Title: putative TCP-1 chaperonin (TGGT1_318410) in Toxoplasma gondii

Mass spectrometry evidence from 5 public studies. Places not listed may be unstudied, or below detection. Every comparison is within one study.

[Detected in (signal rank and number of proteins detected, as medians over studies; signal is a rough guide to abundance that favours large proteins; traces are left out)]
  tachyzoites — rank 210 of 4400 (3 studies, 180 to 360)
  cultured cells — rank 280 of 2600 (1 study)

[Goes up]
  Toxoplasma gondii infection vs uninfected, in cultured human cells: quantified only in infected (n=6)